**Sus scrofa ADP-ribosylation factor-like protein 3 (ARL3)**

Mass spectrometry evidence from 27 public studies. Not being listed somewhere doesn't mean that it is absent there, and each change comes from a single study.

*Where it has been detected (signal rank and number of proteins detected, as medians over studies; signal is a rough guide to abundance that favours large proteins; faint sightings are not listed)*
  pituitary gland: rank 480 of 6400 (1 study)
  pancreatic ductal organoids: rank 630 of 8300 (1 study)
  WSL cells: rank 550 of 3300 (2 studies, 460 to 650)
  retina: rank 310 of 630 (2 studies, 290 to 330)
  pancreas: rank 1100 of 6500 (2 studies, 760 to 1400)
  caudate nucleus: rank 960 of 5100 (1 study)
  liver: rank 1100 of 5600 (1 study)
  articular cartilage: rank 330 of 520 (1 study)
  cerebral cortex: rank 1100 of 4600 (1 study)
  muscle satellite cells: rank 840 of 2700 (1 study)
  adenohypophysis: rank 850 of 2600 (1 study)
  kidney: rank 1200 of 3300 (1 study)
  lung: rank 1800 of 6100 (1 study)
  endometrium: rank 1600 of 5100 (1 study)
  heart: rank 1300 of 2400 (1 study)
  longissimus dorsi muscle: rank 2000 of 5100 (1 study)
  artery: rank 1400 of 2100 (1 study)
  lung: rank 2200 of 4600 (1 study)
  granulosa cells: rank 2000 of 3700 (2 studies, 1600 to 2400)
  anterior pituitary cells: rank 2900 of 6400 (1 study)
  heart left ventricle: rank 2200 of 3500 (1 study)
  skeletal muscle: rank 2100 of 3000 (1 study)
  distal colon: rank 2200 of 3200 (1 study)

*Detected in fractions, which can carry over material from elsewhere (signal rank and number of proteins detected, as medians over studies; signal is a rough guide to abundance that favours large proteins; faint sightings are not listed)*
  seminal plasma, extracellular vesicles: rank 470 of 1700 (1 study)

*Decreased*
  6 months vs 0 months old, large-body Lijiang pigs [longissimus dorsi muscle of large-body Lijiang pigs]: 1.8x (n=3)
  6 months vs 0 months old, small-body Lijiang pigs [longissimus dorsi muscle of small-body Lijiang pigs]: 2.1x (n=3)